# Ddah1 N(G),N(G)-dimethylarginine dimethylaminohydrolase 1, Mus musculus (entries 1 to 185 of 371)

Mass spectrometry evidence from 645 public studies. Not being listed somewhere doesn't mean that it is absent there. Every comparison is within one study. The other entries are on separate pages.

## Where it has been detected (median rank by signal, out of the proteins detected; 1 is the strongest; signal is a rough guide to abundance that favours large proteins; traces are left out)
  cortical cultures | no. 100 of 4200 (1 study)
  cortico-hippocampal neurons | no. 110 of 3800 (1 study)
  cortical cultures (Mus musculus with Human alphaherpesvirus 1) | no. 120 of 4100 (1 study)
  sciatic nerve | no. 170 of 5500 (6 studies, 88 to 500)
  astrocytes | no. 210 of 6800 (2 studies, 180 to 230)
  midbrain | no. 220 of 5100 (1 study)
  intestinal crypts | no. 190 of 4100 (1 study)
  cortex | no. 190 of 3400 (4 studies, 150 to 280)
  neural retina | no. 270 of 6200 (2 studies, 270 to 280)
  cortical astrocytes | no. 220 of 3900 (2 studies, 79 to 370)
  embryonic cerebral cortex | no. 280 of 6200 (2 studies, 220 to 350)
  hippocampal neurons | no. 330 of 7300 (2 studies, 120 to 540)
  prefrontal cortex | no. 300 of 5600 (4 studies, 260 to 880)
  nucleus pulposus | no. 270 of 4300 (1 study)
  hippocampal slice culture | no. 180 of 1800 (1 study)
  forebrain | no. 290 of 4700 (2 studies, 270 to 320)
  corpus callosum | no. 310 of 5100 (2 studies, 240 to 380)
  dorsal root ganglion | no. 380 of 7900 (3 studies, 120 to 620)
  striatum | no. 300 of 4700 (11 studies, middle half 220 to 380)
  tear fluid | no. 140 of 1100 (1 study)
  retina | no. 250 of 3100 (15 studies, middle half 200 to 420)
  renal proximal tubule cells | no. 210 of 2000 (1 study)
  cerebral cortex | no. 320 of 4400 (16 studies, middle half 220 to 370)
  cerebellum | no. 290 of 3600 (11 studies, middle half 230 to 350)
  hypothalamus | no. 310 of 3900 (9 studies, middle half 170 to 380)
  pericytes | no. 360 of 5000 (1 study)
  thalamus | no. 370 of 5200 (2 studies, 290 to 450)
  podocytes | no. 440 of 7400 (1 study)
  frontal cortex | no. 340 of 4200 (3 studies, 250 to 380)
  brain | no. 350 of 4400 (46 studies, middle half 270 to 500)
  peripheral nerve | no. 290 of 2900 (1 study)
  kidney | no. 370 of 4600 (29 studies, middle half 320 to 520)
  hippocampus | no. 350 of 4100 (48 studies, middle half 260 to 470)
  ventral tegmental area | no. 330 of 3200 (1 study)
  dentate gyrus | no. 390 of 3800 (2 studies, 260 to 510)
  primary hepatocytes | no. 440 of 4900 (2 studies, 200 to 690)
  olfactory bulb | no. 380 of 3600 (3 studies, 100 to 530)
  AML12 cells | no. 410 of 4100 (3 studies, 400 to 590)
  calvarial osteoblasts | no. 450 of 4800 (1 study)
  lung endothelial cells | no. 190 of 900 (1 study)
  nucleus accumbens | no. 270 of 1700 (4 studies, 150 to 940)
  brain interstitial fluid | no. 150 of 510 (1 study)
  cardiac endothelial cells | no. 310 of 2100 (1 study)
  motor cortex | no. 310 of 2100 (1 study)
  liver sinusoidal endothelial cells | no. 540 of 6500 (1 study)
  mixed forebrain culture | no. 390 of 3300 (1 study)
  spinal cord | no. 390 of 3300 (6 studies, 150 to 540)
  spinal cord neural stem cells | no. 500 of 5400 (1 study)
  cortical neurons | no. 480 of 4900 (9 studies, middle half 330 to 520)
  spinal cord stem cell cultures | no. 490 of 4900 (1 study)
  reprogrammed hepatocytes | no. 440 of 3800 (1 study)
  cortical GFP-negative cells | no. 460 of 3900 (2 studies, 290 to 620)
  medial forebrain bundle | no. 280 of 1500 (1 study)
  cortical neurons (Mus musculus with West Nile virus) | no. 510 of 4800 (1 study)
  kidney tubules | no. 580 of 6100 (2 studies, 510 to 650)
  primary neurons | no. 540 of 5000 (2 studies, 420 to 670)
  tenocytes | no. 620 of 6200 (1 study)
  lung fibroblasts | no. 680 of 7100 (1 study)
  kidney cortex | no. 340 of 1700 (2 studies, 320 to 360)
  medial prefrontal cortex | no. 400 of 2400 (1 study)
  caudate putamen | no. 320 of 1500 (1 study)
  brainstem | no. 490 of 3300 (1 study)
  liver | no. 600 of 4500 (97 studies, middle half 430 to 750)
  gonadal adipose tissue | no. 720 of 6400 (1 study)
  colonic mucus | no. 370 of 1500 (1 study)
  ventral mesencephalon | no. 360 of 1500 (1 study)
  colon tuft cells | no. 270 of 830 (1 study)
  neural progenitor cells | no. 470 of 2400 (3 studies, 440 to 2200)
  pancreatic cancer organoids | no. 700 of 5100 (1 study)
  cortical projection neurons | no. 380 of 1400 (1 study)
  lens fiber cells | no. 500 of 2300 (1 study)
  large intestine | no. 890 of 7300 (1 study)
  primary myoblasts | no. 810 of 6000 (1 study)
  forearm bone | no. 830 of 6400 (1 study)
  cardiac outflow tract | no. 820 of 6200 (1 study)
  blastocyst | no. 700 of 4400 (3 studies, 300 to 700)
  neocortex | no. 760 of 5100 (1 study)
  brain endothelial cells | no. 590 of 3100 (7 studies, 470 to 890)
  small cell lung cancer cells | no. 810 of 5700 (1 study)
  dentate gyrus granule cell layer | no. 660 of 3700 (1 study)
  diaphragm | no. 850 of 6100 (1 study)
  Hepa 1-6 cells | no. 890 of 6100 (2 studies, 810 to 980)
  testis | no. 870 of 5500 (8 studies, middle half 760 to 980)
  Purkinje cells | no. 610 of 2600 (1 study)
  submandibular gland | no. 740 of 3900 (1 study)
  colon secretory progenitor cells | no. 400 of 1100 (1 study)
  intestine | no. 1100 of 7800 (2 studies, 900 to 1200)
  pelvis | no. 930 of 6100 (1 study)
  urine | no. 540 of 2000 (1 study)
  liver endothelial cells | no. 780 of 4100 (1 study)
  BV-2 cells | no. 800 of 4300 (4 studies, 670 to 3700)
  Neuro-2a cells | no. 890 of 5200 (4 studies, 540 to 1800)
  mIMCD-3 cells | no. 880 of 5100 (2 studies, 640 to 1100)
  kidney (Mus musculus with Mouse kidney parvovirus) | no. 580 of 2100 (1 study)
  embryonic fibroblasts | no. 900 of 5000 (25 studies, middle half 570 to 1200)
  bEnd.3 cells | no. 940 of 5300 (2 studies, 850 to 1000)
  lung | no. 950 of 5400 (20 studies, middle half 670 to 1100)
  inhibitory forebrain neurons | no. 790 of 3800 (1 study)
  hippocampal CA pyramidal cell layer | no. 800 of 3800 (1 study)
  glomerulus | no. 850 of 4200 (5 studies, 290 to 1600)
  proximal colon | no. 1000 of 5900 (1 study)
  colon crypt stem cells | no. 530 of 1600 (1 study)
  calvaria | no. 930 of 4600 (1 study)
  femur | no. 1100 of 6200 (1 study)
  abscess interface (Mus musculus with Staphylococcus aureus) | no. 690 of 2200 (1 study)
  colon absorptive progenitor cells | no. 600 of 1600 (1 study)
  kidney glomerulus | no. 1400 of 8800 (1 study)
  circle of Willis | no. 960 of 4000 (1 study)
  kidney abscess (Mus musculus with Staphylococcus aureus) | no. 700 of 2100 (1 study)
  skeletal muscle endothelial cells | no. 440 of 810 (1 study)
  morula | no. 1000 of 4300 (2 studies, 490 to 1600)
  neural stem cells | no. 950 of 3600 (4 studies, 120 to 1600)
  visceral adipose tissue | no. 1300 of 6300 (2 studies, 550 to 2000)
  KPK cells | no. 1000 of 3700 (1 study)
  hepatocytes | no. 1200 of 5300 (4 studies, 160 to 2200)
  back skin dermis | no. 740 of 1900 (1 study)
  cultured microglia | no. 1400 of 7000 (1 study)
  epididymal white adipose tissue | no. 1200 of 4800 (5 studies, 720 to 2600)
  sublingual gland | no. 1100 of 3900 (1 study)
  mammary tumor cells | no. 900 of 2700 (1 study)
  cerebral microvessels | no. 840 of 2300 (1 study)
  hippocampal graft (Homo sapiens with Mus musculus) | no. 1500 of 7600 (1 study)
  cornea | no. 600 of 1100 (1 study)
  saliva | no. 940 of 2700 (1 study)
  glomeruli | no. 1800 of 9700 (1 study)
  skin | no. 940 of 2700 (3 studies, 680 to 1600)
  cultured hippocampal neurons | no. 1200 of 4400 (1 study)
  NIH-3T3 cells | no. 1300 of 5300 (6 studies, 600 to 2000)
  ear dermis | no. 830 of 2000 (1 study)
  intestinal organoids | no. 1200 of 4400 (2 studies, 730 to 1800)
  cochlea | no. 680 of 1300 (1 study)
  rectus femoris muscle | no. 990 of 2700 (1 study)
  muscle | no. 1100 of 3500 (2 studies, 1000 to 1300)
  colon | no. 1200 of 3700 (10 studies, middle half 940 to 1300)
  cecum | no. 1300 of 4200 (1 study)
  skin fibroblasts | no. 1400 of 5400 (1 study)
  forebrain excitatory neurons | no. 1300 of 4700 (1 study)
  neuroblastoma tumor | no. 1800 of 8200 (2 studies, 860 to 2700)
  subcutaneous adipose tissue | no. 1600 of 6200 (2 studies, 680 to 2400)
  LLC cells | no. 1500 of 5500 (1 study)
  distal colon | no. 1600 of 6000 (1 study)
  colon epithelial cells | no. 1600 of 5800 (4 studies, 960 to 2100)
  subcutaneous white adipose tissue | no. 1600 of 6100 (3 studies, 870 to 2800)
  pancreatic epithelial cells | no. 1500 of 5400 (1 study)
  somites | no. 1900 of 7500 (1 study)
  fibroblasts | no. 1700 of 6400 (2 studies, 1500 to 2000)
  gonadal white adipocytes | no. 1900 of 7600 (1 study)
  C2C12 cells | no. 1700 of 6100 (2 studies)
  embryo head | no. 1900 of 7400 (1 study)
  ileum | no. 1700 of 6100 (1 study)
  blood plasma | no. 1100 of 2400 (1 study)
  microglia | no. 1800 of 6100 (8 studies, middle half 1600 to 3300)
  LM3 cells | no. 1700 of 5800 (1 study)
  hepatoma cells | no. 2100 of 8600 (1 study)
  MH22a cells | no. 1800 of 6300 (1 study)
  suprachiasmatic nucleus | no. 890 of 1500 (1 study)
  mesangial cells | no. 1400 of 3500 (1 study)
  RIL-175 cells | no. 1000 of 1900 (1 study)
  NSC-34 cells | no. 1900 of 6300 (1 study)
  MEF cells | no. 1700 of 5100 (1 study)
  posterior presomitic mesoderm | no. 2000 of 7400 (1 study)
  anterior presomitic mesoderm | no. 2100 of 7500 (1 study)
  colon (Mus musculus with Citrobacter rodentium) | no. 1600 of 4700 (1 study)
  soleus muscle | no. 1600 of 4500 (6 studies, 1400 to 2300)
  embryonic stem cells | no. 1700 of 5100 (22 studies, middle half 1600 to 2300)
  pluripotent stem cells | no. 2100 of 7000 (1 study)
  quadriceps muscle | no. 1600 of 4200 (2 studies, 950 to 2300)
  skeletal muscle | no. 1500 of 3600 (11 studies, middle half 1100 to 1800)
  lymph node fibroblastic reticular cells | no. 1300 of 2800 (1 study)
  retinal progenitor cells | no. 1700 of 4700 (1 study)
  back skin | no. 1500 of 3600 (1 study)
  intestinal epithelial cells | no. 2200 of 7300 (1 study)
  MPC3 cells | no. 1300 of 2500 (1 study)
  TtT/GF cells | no. 1100 of 2000 (1 study)
  kidney medullary cells | no. 1700 of 4200 (1 study)
  fetal liver HSPCs | no. 1600 of 3800 (1 study)
  spermatogonia | no. 2200 of 7300 (1 study)
  CLU177 cells | no. 1700 of 4100 (1 study)
  cerebrospinal fluid | no. 1200 of 2100 (2 studies, 1100 to 1300)
  iKras PDAC cells | no. 2000 of 5100 (1 study)
  small intestine | no. 2100 of 6000 (2 studies, 1600 to 2700)
  B16-F10 cells | no. 2400 of 7400 (1 study)
  jejunum | no. 2100 of 5400 (3 studies, 2000 to 3200)
  tendon | no. 1400 of 2300 (1 study)
  embryo | no. 2200 of 5400 (2 studies, 1600 to 2800)